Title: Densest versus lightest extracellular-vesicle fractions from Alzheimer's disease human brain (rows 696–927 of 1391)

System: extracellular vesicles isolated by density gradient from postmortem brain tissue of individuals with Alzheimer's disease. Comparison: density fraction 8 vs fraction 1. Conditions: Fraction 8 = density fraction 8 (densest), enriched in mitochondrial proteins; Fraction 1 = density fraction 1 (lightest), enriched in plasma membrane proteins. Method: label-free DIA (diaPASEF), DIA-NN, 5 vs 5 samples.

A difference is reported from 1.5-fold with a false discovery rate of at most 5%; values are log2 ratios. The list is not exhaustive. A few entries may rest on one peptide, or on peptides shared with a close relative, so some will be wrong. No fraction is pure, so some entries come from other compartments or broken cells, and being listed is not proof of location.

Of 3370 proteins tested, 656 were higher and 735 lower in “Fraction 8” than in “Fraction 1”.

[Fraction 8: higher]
gene	accession	protein	log2 ratio	replicates agreeing	q
ACAA1	P09110	3-ketoacyl-CoA thiolase, peroxisomal	+2.2	5/5	0.0005
NOMO3/NOMO1/NOMO2	P69849	BOS complex subunit NOMO3	+2.2	3/3	0.02
PRKCG/PRKCA	P05129	Protein kinase C gamma type	+2.2	5/5	0.001
RCN2	Q14257	Reticulocalbin-2	+2.2	5/5	0.003
ACOT9	Q9Y305	Acyl-coenzyme A thioesterase 9, mitochondrial	+2.2	5/5	0.005
TNS2/TNS3/TNS1	Q63HR2	Tensin-2	+2.1	4/4	0.007
MLEC	Q14165	Malectin	+2.1	5/5	0.002
L2HGDH	Q9H9P8	L-2-hydroxyglutarate dehydrogenase, mitochondrial	+2.1	4/4	0.003
CD151	P48509	CD151 antigen	+2.1	4/4	0.003
CCT6B	Q92526	T-complex protein 1 subunit zeta-2	+2.1	4/5	0.01
ARHGAP1	Q07960	Rho GTPase-activating protein 1	+2.1	5/5	0.0009
AGPAT5	Q9NUQ2	1-acyl-sn-glycerol-3-phosphate acyltransferase epsilon	+2.1	2/2	0.04
VPS13D	Q5THJ4	Intermembrane lipid transfer protein VPS13D	+2.1	3/3	0.02
RPS7	P62081	Small ribosomal subunit protein eS7	+2.1	5/5	0.003
RPL18A	Q02543	Large ribosomal subunit protein eL20	+2.1	4/4	0.004
PTGES2	Q9H7Z7	Prostaglandin E synthase 2	+2.1	5/5	0.001
UBXN6	Q9BZV1	UBX domain-containing protein 6	+2.0	5/5	0.009
RPL10	P27635	Large ribosomal subunit protein uL16	+2.0	4/4	0.003
RPL24	P83731	Large ribosomal subunit protein eL24	+2.0	3/3	0.006
MPC1	Q9Y5U8	Mitochondrial pyruvate carrier 1	+2.0	5/5	0.002
ETFDH	Q16134	Electron transfer flavoprotein-ubiquinone oxidoreductase, mitochondrial	+2.0	4/4	0.007
PHYHIP	Q92561	Phytanoyl-CoA hydroxylase-interacting protein	+2.0	4/4	0.01
EPHX1	P07099	Epoxide hydrolase 1	+2.0	5/5	0.0004
TMEM35A	Q53FP2	Novel acetylcholine receptor chaperone	+2.0	5/5	0.0009
COQ3	Q9NZJ6	Ubiquinone biosynthesis O-methyltransferase, mitochondrial	+2.0	3/3	0.03
PDK2	Q15119	[Pyruvate dehydrogenase (acetyl-transferring)] kinase isozyme 2, mitochondrial	+2.0	3/3	0.01
AAK1	Q2M2I8	AP2-associated protein kinase 1	+2.0	5/5	0.004
BAG5	Q9UL15	BAG family molecular chaperone regulator 5	+2.0	3/3	0.02
PTPMT1	Q8WUK0	Phosphatidylglycerophosphatase and protein-tyrosine phosphatase 1	+2.0	5/5	0.01
HTRA2	O43464	Serine protease HTRA2, mitochondrial	+2.0	5/5	0.006
TMEM106B	Q9NUM4	Transmembrane protein 106B	+2.0	4/5	0.02
BCS1L	Q9Y276	Mitochondrial chaperone BCS1	+2.0	3/3	0.004
HSP90AB1/HSP90AB3P	P08238	Heat shock protein HSP 90-beta	+2.0	4/5	0.009
SCAI	Q8N9R8	Protein SCAI	+2.0	5/5	0.0008
PLCD3	Q8N3E9	1-phosphatidylinositol 4,5-bisphosphate phosphodiesterase delta-3	+2.0	5/5	0.006
CORO2B	Q9UQ03	Coronin-2B	+2.0	4/4	0.006
PRDX5	P30044	Peroxiredoxin-5, mitochondrial	+2.0	5/5	0.0004
HSPA9	P38646	Stress-70 protein, mitochondrial	+2.0	5/5	0.003
AIFM1	O95831	Apoptosis-inducing factor 1, mitochondrial	+2.0	5/5	0.0005
SULT1A1	P50225	Sulfotransferase 1A1	+2.0	3/3	0.03
CDIPT	O14735	CDP-diacylglycerol--inositol 3-phosphatidyltransferase	+2.0	5/5	0.0005
VPS33B	Q9H267	Vacuolar protein sorting-associated protein 33B	+2.0	3/3	0.02
GNL1	P36915	Guanine nucleotide-binding protein-like 1	+2.0	4/4	0.02
TMEM143	Q96AN5	Transmembrane protein 143	+2.0	2/2	0.03
RPS16	P62249	Small ribosomal subunit protein uS9	+1.9	5/5	0.004
PLPP1	O14494	Phospholipid phosphatase 1	+1.9	4/4	0.003
AFG3L2	Q9Y4W6	Mitochondrial inner membrane m-AAA protease component AFG3L2	+1.9	2/2	0.04
NRBP1	Q9UHY1	Nuclear receptor-binding protein	+1.9	4/5	0.04
DCXR	Q7Z4W1	L-xylulose reductase	+1.9	5/5	0.002
PBXIP1	Q96AQ6	Pre-B-cell leukemia transcription factor-interacting protein 1	+1.9	5/5	0.0003
ATP8A2/ATP8A1	Q9NTI2	Phospholipid-transporting ATPase IB	+1.9	4/5	0.009
PPM1E	Q8WY54	Protein phosphatase 1E	+1.9	4/5	0.03
TMEM120A	Q9BXJ8	Transmembrane protein 120A	+1.9	5/5	0.01
WNK1/WNK2	Q9H4A3	Serine/threonine-protein kinase WNK1	+1.9	5/5	0.002
NCKIPSD	Q9NZQ3	NCK-interacting protein with SH3 domain	+1.9	2/2	0.05
SCAMP4	Q969E2	Secretory carrier-associated membrane protein 4	+1.9	3/3	0.02
SQOR	Q9Y6N5	Sulfide:quinone oxidoreductase, mitochondrial	+1.9	4/4	0.004
ERP29	P30040	Endoplasmic reticulum resident protein 29	+1.9	5/5	0.0009
SURF4	O15260	Surfeit locus protein 4	+1.9	5/5	0.003
IQGAP2	Q13576	Ras GTPase-activating-like protein IQGAP2	+1.9	2/2	0.04
ALDH5A1	P51649	Succinate-semialdehyde dehydrogenase, mitochondrial	+1.9	5/5	0.01
TMBIM1	Q969X1	Protein lifeguard 3	+1.9	4/4	0.008
RDH11	Q8TC12	Retinol dehydrogenase 11	+1.9	4/4	0.005
ATP2A2	P16615	Sarcoplasmic/endoplasmic reticulum calcium ATPase 2	+1.9	5/5	0.001
PIP4K2C	Q8TBX8	Phosphatidylinositol 5-phosphate 4-kinase type-2 gamma	+1.9	5/5	0.0006
RPS6KA3/RPS6KA2/RPS6KA1	P51812	Ribosomal protein S6 kinase alpha-3	+1.9	3/3	0.01
CNPY2	Q9Y2B0	Protein canopy homolog 2	+1.9	5/5	0.006
RHOT1	Q8IXI2	Mitochondrial Rho GTPase 1	+1.9	3/3	0.04
VPS35	Q96QK1	Vacuolar protein sorting-associated protein 35	+1.8	4/5	0.007
DNAJC6	O75061	Auxilin	+1.8	4/5	0.006
GYG2	O15488	Glycogenin-2	+1.8	5/5	0.02
GNG2	P59768	Guanine nucleotide-binding protein G(I)/G(S)/G(O) subunit gamma-2	+1.8	4/5	0.02
C4BPA	P04003	C4b-binding protein alpha chain	+1.8	4/4	0.009
PGAP1	Q75T13	GPI inositol-deacylase	+1.8	5/5	0.008
NCEH1	Q6PIU2	Neutral cholesterol ester hydrolase 1	+1.8	5/5	0.0009
DLST	P36957	Dihydrolipoyllysine-residue succinyltransferase component of 2-oxoglutarate dehydrogenase complex, mitochondrial	+1.8	5/5	0.003
PFKL	P17858	ATP-dependent 6-phosphofructokinase, liver type	+1.8	4/5	0.007
ALDH2	P05091	Aldehyde dehydrogenase, mitochondrial	+1.8	5/5	0.005
ELOC	Q15369	Elongin-C	+1.8	5/5	0.002
AUH	Q13825	Methylglutaconyl-CoA hydratase, mitochondrial	+1.8	5/5	0.009
TAOK1	Q7L7X3	Serine/threonine-protein kinase TAO1	+1.8	3/3	0.04
GCA	P28676	Grancalcin	+1.8	5/5	0.002
TJP2	Q9UDY2	Tight junction protein 2	+1.8	5/5	0.003
ACAT1	P24752	Acetyl-CoA acetyltransferase, mitochondrial	+1.8	5/5	0.02
DNAJA4	Q8WW22	DnaJ homolog subfamily A member 4	+1.8	4/4	0.03
KDSR	Q06136	3-ketodihydrosphingosine reductase	+1.8	5/5	0.002
SLC6A8/SLC6A12/SLC6A11/…	P48029	Sodium- and chloride-dependent creatine transporter 1	+1.8	5/5	0.002
STT3B	Q8TCJ2	Dolichyl-diphosphooligosaccharide--protein glycosyltransferase subunit STT3B	+1.8	5/5	0.002
NDUFAF2	Q8N183	NADH dehydrogenase [ubiquinone] 1 alpha subcomplex assembly factor 2	+1.8	3/3	0.02
CDK5	Q00535	Cyclin-dependent kinase 5	+1.8	4/5	0.01
RUFY3	Q7L099	Protein RUFY3	+1.8	5/5	0.007
DNAJA2	O60884	DnaJ homolog subfamily A member 2	+1.8	5/5	0.01
MAPK8/MAPK9/MAPK10	P45983	Mitogen-activated protein kinase 8	+1.8	5/5	0.009
ABHD12	Q8N2K0	Lysophosphatidylserine lipase ABHD12	+1.8	5/5	0.002
EEF1A2	Q05639	Elongation factor 1-alpha 2	+1.8	5/5	0.004
RPN1	P04843	Dolichyl-diphosphooligosaccharide--protein glycosyltransferase subunit 1	+1.8	5/5	0.0006
CD63	P08962	CD63 antigen	+1.8	5/5	0.001
TUBA1A	Q71U36	Tubulin alpha-1A chain	+1.8	4/5	0.01
HIP1R	O75146	Huntingtin-interacting protein 1-related protein	+1.7	4/5	0.03
CNIH4	Q9P003	Protein cornichon homolog 4	+1.7	5/5	0.009
RETREG3	Q86VR2	Reticulophagy regulator 3	+1.7	4/4	0.02
TMEM205	Q6UW68	Transmembrane protein 205	+1.7	5/5	0.007
ECH1	Q13011	Delta(3,5)-Delta(2,4)-dienoyl-CoA isomerase, mitochondrial	+1.7	4/4	0.005
CDS2	O95674	Phosphatidate cytidylyltransferase 2	+1.7	5/5	0.001
PIGS	Q96S52	GPI-anchor transamidase component PIGS	+1.7	3/3	0.03
HHATL	Q9HCP6	Protein-cysteine N-palmitoyltransferase HHAT-like protein	+1.7	5/5	0.01
DNM3	Q9UQ16	Dynamin-3	+1.7	5/5	0.006
OAT	P04181	Ornithine aminotransferase, mitochondrial	+1.7	5/5	0.004
SPCS2	Q15005	Signal peptidase complex subunit 2	+1.7	5/5	0.01
GNB3/GNB1/GNB2/…	P16520	Guanine nucleotide-binding protein G(I)/G(S)/G(T) subunit beta-3	+1.7	5/5	0.0004
HSPB1	P04792	Heat shock protein beta-1	+1.7	5/5	0.003
CLTCL1/CLTC	P53675	Clathrin heavy chain 2	+1.7	4/5	0.01
CTPS1	P17812	CTP synthase 1	+1.7	4/4	0.02
MYO5B/MYO5A	Q9ULV0	Unconventional myosin-Vb	+1.7	5/5	0.003
PPP2R2A/PPP2R2C	P63151	Serine/threonine-protein phosphatase 2A 55 kDa regulatory subunit B alpha isoform	+1.7	5/5	0.001
MAP2K4	P45985	Dual specificity mitogen-activated protein kinase kinase 4	+1.7	4/5	0.05

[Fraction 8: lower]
gene	accession	protein name	log2 ratio	replicates agreeing	q
CACNA2D1	P54289	Voltage-dependent calcium channel subunit alpha-2/delta-1	-1.6	5/5	0.001
FKBP3	Q00688	Peptidyl-prolyl cis-trans isomerase FKBP3	-1.6	5/5	0.002
SARS1	P49591	Serine--tRNA ligase, cytoplasmic	-1.6	5/5	0.002
SLC2A5	P22732	Solute carrier family 2, facilitated glucose transporter member 5	-1.6	4/4	0.008
ALAD	P13716	Delta-aminolevulinic acid dehydratase	-1.6	5/5	0.002
ANXA4	P09525	Annexin A4	-1.6	5/5	0.002
RHOA	P61586	Transforming protein RhoA	-1.6	5/5	0.004
S100A13	Q99584	Protein S100-A13	-1.6	5/5	0.004
PPP1R7	Q15435	Protein phosphatase 1 regulatory subunit 7	-1.6	5/5	0.002
LHFPL4	Q7Z7J7	LHFPL tetraspan subfamily member 4 protein	-1.6	3/3	0.02
GLOD4	Q9HC38	Glyoxalase domain-containing protein 4	-1.6	5/5	0.006
NME1/NME2	P15531	Nucleoside diphosphate kinase A	-1.6	5/5	0.002
GPD1	P21695	Glycerol-3-phosphate dehydrogenase [NAD(+)], cytoplasmic	-1.6	5/5	0.005
RAB14	P61106	Ras-related protein Rab-14	-1.6	5/5	0.001
GSTM1/GSTM5/GSTM4	P09488	Glutathione S-transferase Mu 1	-1.6	5/5	0.005
PDE6D	O43924	Retinal rod rhodopsin-sensitive cGMP 3',5'-cyclic phosphodiesterase subunit delta	-1.6	5/5	0.01
H1-0	P07305	Histone H1.0	-1.6	3/3	0.03
L1CAM	P32004	Neural cell adhesion molecule L1	-1.6	5/5	0.006
NAA25	Q14CX7	N-alpha-acetyltransferase 25, NatB auxiliary subunit	-1.6	3/3	0.05
RHBDF1	Q96CC6	Inactive rhomboid protein 1	-1.6	5/5	0.008
KCTD12	Q96CX2	BTB/POZ domain-containing protein KCTD12	-1.6	5/5	0.002
LSM2	Q9Y333	U6 snRNA-associated Sm-like protein LSm2	-1.6	5/5	0.006
GMPR2	Q9P2T1	GMP reductase 2	-1.6	5/5	0.003
HPCA	P84074	Neuron-specific calcium-binding protein hippocalcin	-1.6	5/5	0.004
RAB5C	P51148	Ras-related protein Rab-5C	-1.6	5/5	0.006
TTYH3	Q9C0H2	Protein tweety homolog 3	-1.6	5/5	0.008
NCALD	P61601	Neurocalcin-delta	-1.6	5/5	0.0007
COTL1	Q14019	Coactosin-like protein	-1.6	5/5	0.007
LRRC57	Q8N9N7	Leucine-rich repeat-containing protein 57	-1.6	5/5	0.002
TSPAN7	P41732	Tetraspanin-7	-1.6	5/5	0.001
FTL	P02792	Ferritin light chain	-1.6	5/5	0.001
IMPA1	P29218	Inositol monophosphatase 1	-1.6	5/5	0.003
ARSA	P15289	Arylsulfatase A	-1.6	4/4	0.02
SUB1	P53999	Activated RNA polymerase II transcriptional coactivator p15	-1.6	4/4	0.02
BABAM2	Q9NXR7	BRISC and BRCA1-A complex member 2	-1.5	5/5	0.01
GOLGA7B	Q2TAP0	Golgin subfamily A member 7B	-1.5	4/4	0.02
NCOA7	Q8NI08	Nuclear receptor coactivator 7	-1.5	4/5	0.03
PRMT5	O14744	Protein arginine N-methyltransferase 5	-1.5	5/5	0.004
PRNP	P04156	Major prion protein	-1.5	5/5	0.003
ENO2	P09104	Gamma-enolase	-1.5	5/5	0.0009
EIF2S2	P20042	Eukaryotic translation initiation factor 2 subunit 2	-1.5	4/4	0.03
UBE2Z	Q9H832	Ubiquitin-conjugating enzyme E2 Z	-1.5	3/3	0.02
SH3BGRL	O75368	Adapter SH3BGRL	-1.5	5/5	0.005
PITHD1	Q9GZP4	PITH domain-containing protein 1	-1.5	5/5	0.008
UFC1	Q9Y3C8	Ubiquitin-fold modifier-conjugating enzyme 1	-1.5	4/4	0.01
PALM	O75781	Paralemmin-1	-1.5	5/5	0.01
FGF1	P05230	Fibroblast growth factor 1	-1.5	4/5	0.04
NEFM	P07197	Neurofilament medium polypeptide	-1.5	5/5	0.008
OMG	P23515	Oligodendrocyte-myelin glycoprotein	-1.5	5/5	0.006
MOG	Q16653	Myelin-oligodendrocyte glycoprotein	-1.5	5/5	0.001
STX1A	Q16623	Syntaxin-1A	-1.5	5/5	0.001
PGLS	O95336	6-phosphogluconolactonase	-1.5	5/5	0.002
GAPDH	P04406	Glyceraldehyde-3-phosphate dehydrogenase	-1.5	5/5	0.001
LCMT1	Q9UIC8	Leucine carboxyl methyltransferase 1	-1.5	5/5	0.01
HRAS	P01112	GTPase HRas	-1.5	5/5	0.003
SERPING1	P05155	Plasma protease C1 inhibitor	-1.5	4/4	0.03
NDRG1	Q92597	Protein NDRG1	-1.5	5/5	0.002
ASPA	P45381	Aspartoacylase	-1.5	3/3	0.04
ILF3	Q12906	Interleukin enhancer-binding factor 3	-1.5	4/4	0.02
LGALS1	P09382	Galectin-1	-1.5	5/5	0.002
RAC2/RAC3/RAC1	P15153	Ras-related C3 botulinum toxin substrate 2	-1.5	5/5	0.006
ITGB8	P26012	Integrin beta-8	-1.5	5/5	0.002
PRDX1	Q06830	Peroxiredoxin-1	-1.5	5/5	0.002
ACO1	P21399	Cytoplasmic aconitate hydratase	-1.5	5/5	0.007
ENSA/ARPP19	O43768	Alpha-endosulfine	-1.5	5/5	0.02
CADM2	Q8N3J6	Cell adhesion molecule 2	-1.5	5/5	0.007
PPM1H	Q9ULR3	Protein phosphatase 1H	-1.5	5/5	0.006
PXK	Q7Z7A4	PX domain-containing protein kinase-like protein	-1.5	5/5	0.02
SERPINB9	P50453	Serpin B9	-1.5	3/3	0.04
DPP3	Q9NY33	Dipeptidyl peptidase 3	-1.5	5/5	0.005
PGM1	P36871	Phosphoglucomutase-1	-1.5	5/5	0.001
ENPP1	P22413	Ectonucleotide pyrophosphatase/phosphodiesterase family member 1	-1.5	4/4	0.02
GDA	Q9Y2T3	Guanine deaminase	-1.5	5/5	0.002
OXR1	Q8N573	Oxidation resistance protein 1	-1.5	5/5	0.003
TMEM121B	Q9BXQ6	Transmembrane protein 121B	-1.5	3/3	0.04
STIP1	P31948	Stress-induced-phosphoprotein 1	-1.5	5/5	0.002
SLC22A23	A1A5C7	Solute carrier family 22 member 23	-1.5	3/3	0.03
AMPH	P49418	Amphiphysin	-1.5	5/5	0.002
MAP1A	P78559	Microtubule-associated protein 1A	-1.4	5/5	0.003
PABPC1/PABPC4	P11940	Polyadenylate-binding protein 1	-1.4	5/5	0.02
NIF3L1	Q9GZT8	NIF3-like protein 1	-1.4	5/5	0.008
IGSF21	Q96ID5	Immunoglobulin superfamily member 21	-1.4	5/5	0.008
ANXA2	P07355	Annexin A2	-1.4	5/5	0.002
HDHD2	Q9H0R4	Haloacid dehalogenase-like hydrolase domain-containing protein 2	-1.4	5/5	0.002
HDGF	P51858	Hepatoma-derived growth factor	-1.4	3/3	0.05
HSPA8	P11142	Heat shock cognate 71 kDa protein	-1.4	5/5	0.002
CLDN11	O75508	Claudin-11	-1.4	4/5	0.04
GRM7	Q14831	Metabotropic glutamate receptor 7	-1.4	5/5	0.004
SLC4A3	P48751	Anion exchange protein 3	-1.4	5/5	0.02
APEX1	P27695	DNA repair nuclease/redox regulator APEX1	-1.4	5/5	0.01
ENOPH1	Q9UHY7	Enolase-phosphatase E1	-1.4	5/5	0.003
MPST	P25325	3-mercaptopyruvate sulfurtransferase	-1.4	4/5	0.05
MYL1/MYL3	P05976	Myosin light chain 1/3, skeletal muscle isoform	-1.4	4/4	0.04
CUL4B	Q13620	Cullin-4B	-1.4	4/4	0.03
USP24	Q9UPU5	Ubiquitin carboxyl-terminal hydrolase 24	-1.4	5/5	0.02
MAP1B	P46821	Microtubule-associated protein 1B	-1.4	5/5	0.004
C3	P01024	Complement C3	-1.4	5/5	0.004
ENTPD3	O75355	Ectonucleoside triphosphate diphosphohydrolase 3	-1.4	5/5	0.005
KCNMA1	Q12791	Calcium-activated potassium channel subunit alpha-1	-1.4	5/5	0.01
MEGF8	Q7Z7M0	Multiple epidermal growth factor-like domains protein 8	-1.4	4/4	0.02
APEH	P13798	Acylamino-acid-releasing enzyme	-1.4	5/5	0.008
ITGAM	P11215	Integrin alpha-M	-1.4	5/5	0.004
SYT3	Q9BQG1	Synaptotagmin-3	-1.4	5/5	0.005
MAP1LC3B2/MAP1LC3B	A6NCE7	Microtubule-associated protein 1 light chain 3 beta 2	-1.4	5/5	0.01
CORO1C	Q9ULV4	Coronin-1C	-1.4	5/5	0.003
HSPA4	P34932	Heat shock 70 kDa protein 4	-1.4	5/5	0.005
GSTT1	P30711	Glutathione S-transferase theta-1	-1.4	3/3	0.03
ANXA5	P08758	Annexin A5	-1.4	5/5	0.003
TAGLN3	Q9UI15	Transgelin-3	-1.4	5/5	0.002
GSTM2	P28161	Glutathione S-transferase Mu 2	-1.4	5/5	0.004
ALCAM	Q13740	CD166 antigen	-1.4	5/5	0.005
RGS7BP	Q6MZT1	Regulator of G-protein signaling 7-binding protein	-1.4	4/5	0.03
PCMT1	P22061	Protein-L-isoaspartate(D-aspartate) O-methyltransferase	-1.4	5/5	0.005
ACAT2	Q9BWD1	Acetyl-CoA acetyltransferase, cytosolic	-1.4	5/5	0.01
CRYZL1	O95825	Quinone oxidoreductase-like protein 1	-1.4	5/5	0.03
PTPN11	Q06124	Tyrosine-protein phosphatase non-receptor type 11	-1.4	5/5	0.004